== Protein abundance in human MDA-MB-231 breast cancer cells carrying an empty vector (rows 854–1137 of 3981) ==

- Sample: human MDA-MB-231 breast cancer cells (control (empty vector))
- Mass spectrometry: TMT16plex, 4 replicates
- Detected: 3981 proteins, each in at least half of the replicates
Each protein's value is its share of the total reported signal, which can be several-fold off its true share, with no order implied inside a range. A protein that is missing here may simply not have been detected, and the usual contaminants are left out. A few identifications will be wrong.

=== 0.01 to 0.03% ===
gene_name	protein_name
ACADM	Medium-chain specific acyl-CoA dehydrogenase, mitochondrial
ACOT7	Cytosolic acyl coenzyme A thioester hydrolase
ACOT9	Acyl-coenzyme A thioesterase 9, mitochondrial
ACP1	Low molecular weight phosphotyrosine protein phosphatase
ACSL4	Long-chain-fatty-acid--CoA ligase 4
ACTL6A	Actin-like protein 6A
ADI1	Acireductone dioxygenase
ADK	Adenosine kinase
AGPS	Alkyldihydroxyacetonephosphate synthase, peroxisomal
AHCYL1	S-adenosylhomocysteine hydrolase-like protein 1
AIP	AH receptor-interacting protein
AK1	Adenylate kinase isoenzyme 1
ALCAM	CD166 antigen
ALYREF	THO complex subunit 4
ANXA11	Annexin A11
AP1G1	AP-1 complex subunit gamma-1
AP1M1	AP-1 complex subunit mu-1
AP2A2	AP-2 complex subunit alpha-2
AP2M1	AP-2 complex subunit mu
AP3B1	AP-3 complex subunit beta-1
AP3D1	AP-3 complex subunit delta-1
APEH	Acylamino-acid-releasing enzyme
ARFGAP1	ADP-ribosylation factor GTPase-activating protein 1
ARHGAP1	Rho GTPase-activating protein 1
ARHGEF2	Rho guanine nucleotide exchange factor 2
ARPC3	Actin-related protein 2/3 complex subunit 3
ATP5PB	ATP synthase peripheral stalk subunit b, mitochondrial
BAG3	BAG family molecular chaperone regulator 3
BLMH	Bleomycin hydrolase
BOLA2	BolA-like protein 2
BPNT1	3'(2'),5'-bisphosphate nucleotidase 1
BRIX1	Ribosome biogenesis protein BRX1 homolog
BUB3	Mitotic checkpoint protein BUB3
CAB39	Calcium-binding protein 39
CALD1	Caldesmon
CAPN1	Calpain-1 catalytic subunit
CBR1	Carbonyl reductase [NADPH] 1
CCAR1	Cell division cycle and apoptosis regulator protein 1
CD59	CD59 glycoprotein
CDK11B	Cyclin-dependent kinase 11B
CDV3	Protein CDV3 homolog
CELF1	CUGBP Elav-like family member 1
CEP170	Centrosomal protein of 170 kDa
CHD4	Chromodomain-helicase-DNA-binding protein 4
CHMP4B	Charged multivesicular body protein 4b
CIRBP	Cold-inducible RNA-binding protein
CISD2	CDGSH iron-sulfur domain-containing protein 2
CLINT1	Clathrin interactor 1
CLIP1	CAP-Gly domain-containing linker protein 1
CNBP	CCHC-type zinc finger nucleic acid binding protein
CNOT1	CCR4-NOT transcription complex subunit 1
COPE	Coatomer subunit epsilon
COPS3	COP9 signalosome complex subunit 3
COPS6	COP9 signalosome complex subunit 6
CORO1B	Coronin-1B
COX4I1	Cytochrome c oxidase subunit 4 isoform 1, mitochondrial
COX5B	Cytochrome c oxidase subunit 5B, mitochondrial
CPSF6	Cleavage and polyadenylation specificity factor subunit 6
CPSF7	Cleavage and polyadenylation specificity factor subunit 7
CRK	Adapter molecule crk
CRKL	Crk-like protein
CSTB	Cystatin-B
CSTF1	Cleavage stimulation factor subunit 1
CTR9	RNA polymerase-associated protein CTR9 homolog
CUL3	Cullin-3
DAP3	Small ribosomal subunit protein mS29
DCPS	m7GpppX diphosphatase
DDX42	ATP-dependent RNA helicase DDX42
DDX47	Probable ATP-dependent RNA helicase DDX47
DNAAF5	Dynein axonemal assembly factor 5
DNTTIP2	Deoxynucleotidyltransferase terminal-interacting protein 2
DPP3	Dipeptidyl peptidase 3
DRG1	Developmentally-regulated GTP-binding protein 1
DRG2	Developmentally-regulated GTP-binding protein 2
DYNLL1	Dynein light chain 1, cytoplasmic
EBNA1BP2	Probable rRNA-processing protein EBP2
ECHS1	Enoyl-CoA hydratase, mitochondrial
EHD4	EH domain-containing protein 4
EIF2B1	Translation initiation factor eIF2B subunit alpha
EIF3G	Eukaryotic translation initiation factor 3 subunit G
EIF3K	Eukaryotic translation initiation factor 3 subunit K
ELAC2	Zinc phosphodiesterase ELAC protein 2
ELOB	Elongin-B
ERP44	Endoplasmic reticulum resident protein 44
ESD	S-formylglutathione hydrolase
ESYT1	Extended synaptotagmin-1
ETFB	Electron transfer flavoprotein subunit beta
EXOSC7	Exosome complex component RRP42
EXOSC9	Exosome complex component RRP45
FARSA	Phenylalanine--tRNA ligase alpha subunit
FSCN1	Fascin
FUBP3	Far upstream element-binding protein 3
G3BP2	Ras GTPase-activating protein-binding protein 2
GALE	UDP-glucose 4-epimerase
GCLM	Glutamate--cysteine ligase regulatory subunit
GDI1	Rab GDP dissociation inhibitor alpha
GGCT	Gamma-glutamylcyclotransferase
GLRX	Glutaredoxin-1
GNAS	Guanine nucleotide-binding protein G(s) subunit alpha isoforms short
GNB1	Guanine nucleotide-binding protein G(I)/G(S)/G(T) subunit beta-1
GNPDA1	Glucosamine-6-phosphate deaminase 1
GRHPR	Glyoxylate reductase/hydroxypyruvate reductase
GTF2I	General transcription factor II-I
GTPBP4	GTP-binding protein 4
H1-0	Histone H1.0
H3C15	Histone H3.2
HCFC1	Host cell factor 1
HINT2	Adenosine 5'-monophosphoramidase HINT2
HM13	Signal peptide peptidase
HMGB3	High mobility group protein B3
HSD17B12	Very-long-chain 3-oxoacyl-CoA reductase
HSD17B4	Peroxisomal multifunctional enzyme type 2
IDH3A	Isocitrate dehydrogenase [NAD] subunit alpha, mitochondrial
IGF2BP2	Insulin-like growth factor 2 mRNA-binding protein 2
IKBIP	Inhibitor of nuclear factor kappa-B kinase-interacting protein
IL18	Interleukin-18
ILK	Scaffold protein ILK
ISG15	Ubiquitin-like protein ISG15
ISOC1	Isochorismatase domain-containing protein 1
JPT1	Jupiter microtubule associated homolog 1
JPT2	Jupiter microtubule associated homolog 2
KIF11	Kinesin-like protein KIF11
KPNA3	Importin subunit alpha-4
LAP3	Cytosol aminopeptidase
LARP1	La-related protein 1
LARP4B	La-related protein 4B
LIMD1	LIM domain-containing protein 1
LMAN2	Vesicular integral-membrane protein VIP36
LRRC47	Leucine-rich repeat-containing protein 47
LRRFIP1	Leucine-rich repeat flightless-interacting protein 1
LUC7L2	Putative RNA-binding protein Luc7-like 2
LYAR	Cell growth-regulating nucleolar protein
MACF1	Microtubule-actin cross-linking factor 1, isoforms 1/2/3/4/5
MAGOH	Protein mago nashi homolog
MAP2K1	Dual specificity mitogen-activated protein kinase kinase 1
MAP2K3	Dual specificity mitogen-activated protein kinase kinase 3
MAPK1	Mitogen-activated protein kinase 1
MCAM	Cell surface glycoprotein MUC18
MCMBP	Mini-chromosome maintenance complex-binding protein
MCTS1	Malignant T-cell-amplified sequence 1
MESD	LRP chaperone MESD
MRPS27	Small ribosomal subunit protein mS27
MRTO4	mRNA turnover protein 4 homolog
MYG1	MYG1 exonuclease
MYH10	Myosin-10
MYO1B	Unconventional myosin-Ib
NCBP1	Nuclear cap-binding protein subunit 1
NCEH1	Neutral cholesterol ester hydrolase 1
NCKAP1	Nck-associated protein 1
NLN	Neurolysin, mitochondrial
NMD3	60S ribosomal export protein NMD3
NOC2L	Nucleolar complex protein 2 homolog
NOC3L	Nucleolar complex protein 3 homolog
NOL11	Nucleolar protein 11
NOP2	28S rRNA (cytosine(4447)-C(5))-methyltransferase
NUP153	Nuclear pore complex protein Nup153
NUP214	Nuclear pore complex protein Nup214
NUP37	Nucleoporin Nup37
NXF1	Nuclear RNA export factor 1
OGT	UDP-N-acetylglucosamine--peptide N-acetylglucosaminyltransferase 110 kDa subunit
OPA1	Dynamin-like GTPase OPA1, mitochondrial
OTUB1	Ubiquitin thioesterase OTUB1
OXSR1	Serine/threonine-protein kinase OSR1
P3H1	Prolyl 3-hydroxylase 1
PCYT1A	Choline-phosphate cytidylyltransferase A
PDAP1	28 kDa heat- and acid-stable phosphoprotein
PDLIM1	PDZ and LIM domain protein 1
PFDN1	Prefoldin subunit 1
PFDN2	Prefoldin subunit 2
PFDN5	Prefoldin subunit 5
PGM2	Phosphopentomutase
PICALM	Phosphatidylinositol-binding clathrin assembly protein
PITPNB	Phosphatidylinositol transfer protein beta isoform
PLOD2	Procollagen-lysine,2-oxoglutarate 5-dioxygenase 2
PNN	Pinin
POFUT1	GDP-fucose protein O-fucosyltransferase 1
POLR2A	DNA-directed RNA polymerase II subunit RPB1
POLR2B	DNA-directed RNA polymerase II subunit RPB2
PPAT	Amidophosphoribosyltransferase
PPIL1	Peptidyl-prolyl cis-trans isomerase-like 1
PPME1	Protein phosphatase methylesterase 1
PPP2R2A	Serine/threonine-protein phosphatase 2A 55 kDa regulatory subunit B alpha isoform
PPP5C	Serine/threonine-protein phosphatase 5
PRKAR1A	cAMP-dependent protein kinase type I-alpha regulatory subunit
PRPF40A	Pre-mRNA-processing factor 40 homolog A
PRPF6	Pre-mRNA-processing factor 6
PRRC2C	Protein PRRC2C
PSMD5	26S proteasome non-ATPase regulatory subunit 5
PSME2	Proteasome activator complex subunit 2
PSPC1	Paraspeckle component 1
PTK2	Focal adhesion kinase 1
PUM3	Pumilio homolog 3
PXN	Paxillin
RAE1	mRNA export factor RAE1
RBBP7	Histone-binding protein RBBP7
RBM3	RNA-binding protein 3
RBM4	RNA-binding protein 4
RCC1	Regulator of chromosome condensation
RDX	Radixin
REEP5	Receptor expression-enhancing protein 5
RFC2	Replication factor C subunit 2
RFC5	Replication factor C subunit 5
RHOA	Transforming protein RhoA
RIC8A	Chaperone Ric-8A
RNPEP	Aminopeptidase B
RO60	RNA-binding protein RO60
RPA2	Replication protein A 32 kDa subunit
RPL34	Large ribosomal subunit protein eL34
RPL35	Large ribosomal subunit protein uL29
RPL7L1	Ribosomal protein uL30-like
S100A13	Protein S100-A13
SAFB2	Scaffold attachment factor B2
SAMHD1	Deoxynucleoside triphosphate triphosphohydrolase SAMHD1
SAR1A	Small COPII coat GTPase SAR1A
SBDS	Ribosome maturation protein SBDS
SDHB	Succinate dehydrogenase [ubiquinone] iron-sulfur subunit, mitochondrial
SEPTIN7	Septin-7
SERPINB1	Leukocyte elastase inhibitor
SERPINB6	Serpin B6
SF3A2	Splicing factor 3A subunit 2
SF3B6	Splicing factor 3B subunit 6
SFXN1	Sideroflexin-1
SLC25A24	Mitochondrial adenyl nucleotide antiporter SLC25A24
SMARCC1	SWI/SNF complex subunit SMARCC1
SMU1	WD40 repeat-containing protein SMU1
SNRPC	U1 small nuclear ribonucleoprotein C
SNRPD1	Small nuclear ribonucleoprotein Sm D1
SNRPD3	Small nuclear ribonucleoprotein Sm D3
SNU13	NHP2-like protein 1
SNW1	SNW domain-containing protein 1
SNX6	Sorting nexin-6
SPR	Sepiapterin reductase
SRP14	Signal recognition particle 14 kDa protein
SRSF11	Serine/arginine-rich splicing factor 11
SSBP1	Single-stranded DNA-binding protein, mitochondrial
STAM	Signal transducing adapter molecule 1
STAU1	Double-stranded RNA-binding protein Staufen homolog 1
STOML2	Stomatin-like protein 2, mitochondrial
SUB1	Activated RNA polymerase II transcriptional coactivator p15
SUGT1	Protein SGT1 homolog
SUPT6H	Transcription elongation factor SPT6
TBCB	Tubulin-folding cofactor B
TBCD	Tubulin-specific chaperone D
TBL3	Transducin beta-like protein 3
TCERG1	Transcription elongation regulator 1
TFG	Protein TFG
THOC2	THO complex subunit 2
TIAL1	Nucleolysin TIAR
TIPRL	TIP41-like protein
TMSB10	Thymosin beta-10
TMSB4X	Thymosin beta-4
TOMM40	Mitochondrial import receptor subunit TOM40 homolog
TOMM70	Mitochondrial import receptor subunit TOM70
TOP2A	DNA topoisomerase 2-alpha
TPP2	Tripeptidyl-peptidase 2
TPX2	Targeting protein for Xklp2
TSG101	Tumor susceptibility gene 101 protein
TTC4	Tetratricopeptide repeat protein 4
TTLL12	Tubulin--tyrosine ligase-like protein 12
TWF1	Twinfilin-1
TWF2	Twinfilin-2
TXNL1	Thioredoxin-like protein 1
UBE2D3	Ubiquitin-conjugating enzyme E2 D3
UBE2K	Ubiquitin-conjugating enzyme E2 K
UBE2L3	Ubiquitin-conjugating enzyme E2 L3
UBE2M	NEDD8-conjugating enzyme Ubc12
UBE2V1	Ubiquitin-conjugating enzyme E2 variant 1
UBLCP1	Ubiquitin-like domain-containing CTD phosphatase 1
UCHL3	Ubiquitin carboxyl-terminal hydrolase isozyme L3
UCK2	Uridine-cytidine kinase 2
UGGT1	UDP-glucose:glycoprotein glucosyltransferase 1
UNC45A	Protein unc-45 homolog A
USP39	Ubiquitin carboxyl-terminal hydrolase 39
UTP4	U3 small nucleolar RNA-associated protein 4 homolog
VAPA	Vesicle-associated membrane protein-associated protein A
VAT1	Synaptic vesicle membrane protein VAT-1 homolog
VPS29	Vacuolar protein sorting-associated protein 29
WDR3	WD repeat-containing protein 3
WDR36	WD repeat-containing protein 36
WDR43	WD repeat-containing protein 43
XPO7	Exportin-7
ZC3H15	Zinc finger CCCH domain-containing protein 15
ZC3HAV1	Zinc finger CCCH-type antiviral protein 1
ZYX	Zyxin